# Mus musculus Usp30, Ubiquitin carboxyl-terminal hydrolase 30 [Q3UN04]

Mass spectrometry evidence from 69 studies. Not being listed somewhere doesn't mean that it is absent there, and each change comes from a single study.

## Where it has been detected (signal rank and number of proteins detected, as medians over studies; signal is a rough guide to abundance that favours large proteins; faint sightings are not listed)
oocytes and preimplantation embryos [rank 1100 of 2600 (1 study)]
full-grown oocytes [rank 1600 of 3800 (2 studies, 1200 to 2000)]
metaphase II oocytes [rank 1000 of 1600 (1 study)]
blood myeloid cells [rank 2100 of 6000 (1 study)]
oocytes [rank 1500 of 2800 (6 studies, 530 to 3900)]
MII oocytes [rank 2300 of 5200 (3 studies, 1400 to 3100)]
retina [rank 3100 of 7300 (1 study)]
late 1-cell embryo [rank 2700 of 5200 (2 studies, 2300 to 3000)]
late 2-cell embryo [rank 2800 of 5200 (2 studies, 2400 to 3200)]
hypothalamus [rank 3200 of 6700 (2 studies, 2000 to 4400)]
hepatocytes [rank 3400 of 7100 (2 studies, 3300 to 3400)]
cortical neurons [rank 3100 of 6000 (3 studies, 2900 to 3100)]
spinal cord stem cell cultures [rank 3700 of 7700 (1 study)]
spinal cord macrophages [rank 4000 of 8400 (1 study)]
GT1-7 cells [rank 2900 of 4200 (1 study)]
NSC-34 cells [rank 3500 of 6300 (1 study)]
liver [rank 3500 of 6300 (6 studies, 1500 to 5100)]
microglia [rank 3800 of 7400 (1 study)]
cortical neurons (Mus musculus with West Nile virus) [rank 3300 of 4800 (1 study)]
cerebral cortex [rank 3400 of 5000 (1 study)]
cortical astrocytes [rank 3900 of 6500 (1 study)]
MIN6 cells [rank 4500 of 8300 (1 study)]
cerebellum [rank 3900 of 6000 (1 study)]
glomeruli [rank 5000 of 9700 (1 study)]
round spermatids [rank 4200 of 7000 (1 study)]
N9 microglia [rank 4000 of 6300 (1 study)]
Neuro-2a cells [rank 4300 of 7200 (2 studies, 3300 to 5300)]
primary neurons [rank 4800 of 9200 (1 study)]
cultured microglia [rank 4300 of 7000 (1 study)]
pancreatic islets [rank 4800 of 8400 (3 studies, 3800 to 5700)]
testis [rank 4900 of 8600 (1 study)]
spermatocytes [rank 4400 of 7000 (1 study)]
hippocampus [rank 4600 of 7500 (2 studies, 4300 to 5000)]
hippocampal neurons [rank 4800 of 8000 (1 study)]
immortalized bone marrow-derived macrophages [rank 4300 of 6300 (1 study)]
spermatogonia [rank 4700 of 7300 (1 study)]
kidney [rank 4600 of 6800 (3 studies, 4200 to 5300)]
BV-2 cells [rank 5100 of 8100 (1 study)]
brain [rank 5300 of 8300 (5 studies, 4200 to 5900)]
thalamus [rank 5500 of 8800 (1 study)]
embryonic fibroblasts [rank 5700 of 8900 (2 studies, 5300 to 6000)]
IMG microglial cells [rank 5700 of 8300 (1 study)]
dorsal root ganglion [rank 5900 of 8800 (2 studies, 5400 to 6300)]

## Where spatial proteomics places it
mitochondrion [cortical neurons, primary neurons, liver]

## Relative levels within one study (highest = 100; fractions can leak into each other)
MII oocytes 100, late 1-cell embryo 94, late 2-cell embryo 89, 4-cell embryo 87, down to blastocyst 45

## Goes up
oocytes isolated from mouse ovaries | postnatal day 5 vs day 2 | 1.7× (n=6)
oocytes isolated from mouse ovaries | postnatal day 15 vs day 10 | 2.1× (n=6)
sorted male germ cells from mouse testis | zygotene vs leptotene spermatocytes | 1.5× (n=3)

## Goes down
primary B cells from mouse lymph nodes | activated vs naive | 2.8× (n=3)
B cells purified from lymph nodes of adult C57BL/6 mice | anti-IgM + anti-CD40 (40 h) vs naive | 1.5× (n=3)
blastocysts from C57BL/6J female x PWK/PhJ male mice, cultured in vitro from 8-cell embryos vs full-grown oocytes of C57BL/6J female mice | blastocyst vs full-grown oocyte | 12× (n=2)
in vitro activated cytotoxic T lymphocytes from mouse, maintained in IL-2 | Usp30 knockout vs wild type, IL-2 maintained | 4.5× (n=4)
in vitro activated cytotoxic T lymphocytes from mouse, maintained in IL-2 | Usp30 knockout vs wild type, both restimulated with anti-CD3 for 4.5 h | 4.7× (n=4)
medium conditioned for 24 h by gonadal white adipose tissue adipocytes from high-fat-diet-fed mice | medium from Atg7 knockout adipocytes vs medium from wild type adipocytes, both on high-fat diet | 2.8× (n=4)
mouse Hepa1-6 hepatoma cells | 6-AN/Cys@ZIF-8 (24 h) vs untreated | 3.4× (n=4)
ultrapure mitochondria isolated from liver of adult male C57BL/6N mice on a chow diet | IMT vs vehicle, both on a chow diet | 1.8× (n=3)
sorted male germ cells from mouse testis | round spermatids vs late diplotene spermatocytes | 1.7× (n=3)

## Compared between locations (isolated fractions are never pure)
Mus musculus nuclear extract | kidney vs liver, ZT4 | 2.9× higher (n=3)